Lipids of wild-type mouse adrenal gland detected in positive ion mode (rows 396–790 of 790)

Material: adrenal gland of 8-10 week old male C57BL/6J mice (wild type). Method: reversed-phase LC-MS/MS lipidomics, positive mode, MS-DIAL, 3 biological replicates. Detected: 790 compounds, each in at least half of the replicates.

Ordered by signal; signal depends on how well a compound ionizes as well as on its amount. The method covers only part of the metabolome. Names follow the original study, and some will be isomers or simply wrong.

TG 18:0_19:0_22:6; CAR 20:4; TG 18:2_18:2_20:4; LPE 18:2; CASE 20:2; PC 34:4; CE 20:0; PC 37:5; TG 9:0_16:0_18:2; CE 14:0; CE 16:2; PC O-36:4; PC O-38:8; CL 36:2_36:3; TG 20:1_21:1_18:2; TG 18:1_20:5_22:6; TG 16:0_24:0_18:1; PI 40:6; CL 36:3_38:4; DG 20:1_22:6; CE 26:4; PE 16:1_22:6.
PC O-34:2; TG 18:2_20:5_22:6; PI 34:2; PC 41:6; PC 40:6; TG O-20:3_18:1_18:1; PE P-18:0/20:5; TG 16:0_15:1_20:5; PE O-38:1; LPC 20:1; PC O-37:5; DG 15:0_16:0; PI 38:6; PE 16:1_18:2; PE 18:1_20:3; PC O-37:7; Cer 18:1;O2/26:3; PC 43:9; TG 18:2_18:2_22:6; TG 8:0_14:0_18:0; SM 41:2;O2; BMP 22:5_22:6.
PI 37:4; TG 18:2_22:6_22:6; PE P-18:1/18:1; CE 26:2; TG 14:0_15:0_18:1; PS 34:1; PC O-37:6; PI 39:4; CASE 20:4; Cer 18:2;O2/24:1; PC 41:5; TG 19:0_18:1_22:1; TG O-16:1_18:1_18:1; LPC 17:0; SM 41:1;O2; TG 16:1_22:5_22:6; PC 42:5; PC 40:5; TG 18:1_22:5_22:6; TG 18:1_22:1_22:6; TG 14:0_16:0_17:0; DG 24:0_18:1.
SM 42:1;O3; TG 18:2_20:4_22:6; CE 26:3; DG 18:0_22:5; LPC 20:2; DG O-16:0/22:6; PE P-18:0/18:1; TG 18:0_20:1_22:5; DG 18:0_20:3; SM 34:1;O3; PC 42:8; PI 36:1; PI 40:4; TG 9:0_18:1_18:2; PE P-18:1/20:3; CASE 22:1; PI 40:5; PC 32:1; LPE O-18:2; CASE 20:3; TG 16:2_18:2_18:3; PE P-16:0/18:0.
TG 16:0_23:0_18:1; TG 18:1_20:1_24:1; PE 17:0_18:2; PC 42:6; PE 18:1_20:1; TG 16:0_18:0_19:0; CASE 16:0; PC 39:3; PI 34:0; CASE 22:3; PE 38:2; CAR 16:1; TG O-18:1_16:0_16:0; TG 18:2_22:5_22:6; TG 13:0_18:2_18:3; LPC 20:5; PC 37:1; PC O-40:4; TG 18:0_20:2_22:5; TG 18:1_20:1_22:5; PE P-18:2/22:6; DG 18:0_20:5.
SM 40:1;O2; TG O-20:1_16:0_16:0; TG 18:2_22:5_22:5; PS 38:5; CL 36:3_38:6; SM 39:1;O2; PC 20:2_22:5; CoQ9; SM 37:1;O3; PE P-18:0/18:2; CE 26:1; PE O-42:5; PC 22:5_22:5; Cer 18:1;O2/36:10; TG O-20:1_16:0_18:2; TG 9:0_16:0_18:1; CASE 18:0; TG 12:0_18:2_20:5; PE 40:1; CE 24:0; BMP 18:2_22:6; PE P-20:0/22:6.
TG O-20:0_18:1_22:5; LPC 19:0; Cer 18:1;O2/25:0; TG 18:2_22:4_22:5; TG O-16:0_18:1_22:5; CE 17:1; PI 36:5; PE P-22:1/20:4; TG 16:0_18:1_26:1; TG O-20:1_16:0_20:4; CL 34:3_36:4; PC O-40:9; PC 38:1; Cer 18:1;O2/18:0; LPC 16:1; TG 10:0_18:2_18:3; PE P-17:0/20:4; PC 35:1; CAR 20:1; CAR 20:2; CE 22:0; TG 18:1_18:2_26:2.
HexCer 18:1;O2/16:0; Cer 18:1;O2/20:0; PS 36:3; PC 40:3; TG O-18:0_16:1_16:1; PC O-40:6; TG O-18:0_18:1_18:1; TG 23:0_18:1_18:2; PS 16:0_22:6; LPE 22:5; TG 13:0_18:2_22:6; TG 18:1_18:1_20:2; TG 24:0_18:1_20:1; TG 22:1_18:2_22:5; PS 36:1; PC 34:3; HexCer 18:1;O2/24:1; CL 34:2_36:4; CASE 22:2; PC O-40:5; DG O-18:1_16:0; SM 44:2;O2.
TG O-20:0_18:1_18:1; BMP 18:1_22:6; BMP 22:5_22:5; PE 44:10; TG O-18:0_18:1_22:5; PC 36:6; LPC 20:0; PE 38:5; LPE 20:5; HexCer 18:1;O2/22:0; TG 18:1_20:1_24:5; PC 41:7; PC O-38:0; DG 22:1_22:6; TG O-20:0_16:0_22:5; TG O-20:1_18:1_18:1; CL 34:1_36:2; TG 20:1_24:1_18:2; SM 42:2;O3; PI 37:2; CAR 8:0; TG 19:1_24:1_18:2.
PS 34:2; LPC 15:0; PC 40:8; PE 20:0_20:4; TG 19:1_20:1_22:1; CE 14:1; CASE 24:1; PE 38:1; TG 20:1_18:2_24:6; TG O-20:0_16:0_18:1; TG 16:0_18:0_24:0; PE 36:1; PE 16:0_16:1; PS 40:7; TG 18:0_18:0_18:0; HexCer 18:1;O2/24:0;O; TG 16:0_18:0_22:0; PE 16:0_18:0; BMP 20:4_22:6; PE 16:0_16:0; DG 18:1_26:1; Cer 18:2;O2/23:0.
TG 13:0_18:2_20:5; PI 32:0; SM 36:0;O2; PC 45:10; TG O-18:2_18:1_18:1; CASE 18:3; PE O-36:2; TG 14:0_15:0_16:0; CAR 20:5; PS 40:6; CE 28:5; PE 42:8; LPC 22:5; PC 42:7; PE 42:6; DG 14:0_15:0; TG 25:0_18:1_18:2; TG O-20:0_16:0_16:0; PE O-36:3; TG O-18:0_16:0_20:4; TG O-18:0_16:0_16:0; PC 30:0.
PE 35:1; PC O-37:1; BMP 18:1_22:5; PC 20:2_20:2; CAR 22:5; Cer 18:2;O2/16:0; TG 16:0_24:0_20:1; SM 43:2;O2; DG 8:0_16:0; TG 18:1_18:2_26:3; PE P-16:0/20:3; Cer 17:1;O2/24:1; PE P-20:0/20:5; PE 36:4; PE 40:5; PE O-18:0/18:1; TG 26:0_18:1_18:2; TG 16:0_18:0_21:0; LPC 26:0; TG 23:0_18:1_18:1; LPC 14:0; PE 36:6.
PC 31:1; SM 42:4;O2; CE 15:0; LPC 24:0; TG O-22:1_18:1_18:2; TG O-16:0_16:0_16:0; TG 17:0_22:4_22:6; TG 20:1_20:1_22:1; TG O-20:0_20:1_22:5; DG O-16:0_16:0; BMP 20:5_22:6; BMP 20:3_22:6; PE 36:5; DG 16:0_24:0; PS 32:0; LPC O-18:1; PI 38:2; PC 44:12; TG O-22:1_18:1_18:1; TG O-20:0_18:1_22:4; SM 34:0;O3; TG O-20:0_20:4_22:5.
TG 15:0_16:0_17:0; PE O-34:2; TG 14:0_14:0_16:0; TG O-20:3_16:0_16:0; HexCer 18:1;O2/24:2; CAR 14:1; TG 12:0_15:0_16:0; PE P-18:0/20:3; TG O-20:0_18:0_22:5; PS 42:10; NAE 22:4; TG 16:0_25:0_18:1; PC O-30:1; TG 23:0_18:1_20:1; TG 22:5_22:5_22:5; PC 42:3; SM 40:3;O3; PC 40:2; PC O-32:2; TG 16:0_18:1_30:6; SM 41:1;O3; TG 22:1_24:1_18:2.
TG O-20:1_18:0_18:0; SM 43:1;O3; PE P-22:1/20:3; CE 23:0; BMP 20:3_22:5; PC 38:2; PE 40:3; PE 34:2; TG 23:0_20:1_18:2; PI 40:7; CAR 18:3; TG 28:0_18:1_18:2; TG 18:0_19:0_19:0; TG 20:3_22:5_22:6; PC O-30:7; TG O-20:1_22:4_22:4; PC 28:0; Cer 18:2;O2/22:0; TG 25:0_18:1_18:1; TG 18:1_22:5_24:6; TG 16:0_18:2_30:6; LPE 20:1.
TG 18:1_24:1_22:6; LPE O-20:1; DG O-16:1_18:1; PE O-38:5; TG O-22:1_18:1_22:5; PS 40:5; TG 18:1_18:2_28:4; CL 38:5_38:6; CASE 20:0; LPE 20:3; PC O-42:6; CAR 17:0; PC 40:10; PE 34:1; CL 36:4_36:5; TG 18:0_24:0_18:1; TG O-18:0_20:1_20:1; PS 41:6; CAR 20:3; TG O-20:0_22:5_22:5; TG 16:0_26:0_18:1; LPC 22:1.
PC 34:5; LPC 18:3; PE 35:3; CAR 22:6; Cer 18:1;O2/21:0; PC 39:2; TG O-22:1_16:0_20:1; PE 38:3; LPC 19:1; LPE 19:0; PC 32:3; PE O-38:3; TG O-22:1_18:2_22:5; TG 28:1_18:2_18:2; PE 20:1_20:1; TG 22:5_22:5_22:6; Cer 18:2;O2/24:0; TG 18:1_18:2_30:5; PE P-20:0/20:3; TG O-22:1_20:1_22:5; CASE 24:0; TG O-22:0_22:4_22:5.
PE 39:3; PE 37:5; PS 44:11; LPC 17:1; LPE 20:2; TG 27:0_18:1_18:2; TG 18:1_30:1_18:2; TG 16:0_18:0_23:0; TG 20:4_22:5_22:6; PC 52:3; PE P-16:0/20:2; TG 16:0_28:0_18:1; TG 16:0_18:1_32:6; PE 37:3; PE P-22:1_22:6; TG 16:0_30:0_18:2; PS 44:10; TG 16:0_27:0_18:1; PC 44:7; PE O-42:6; PI 39:3.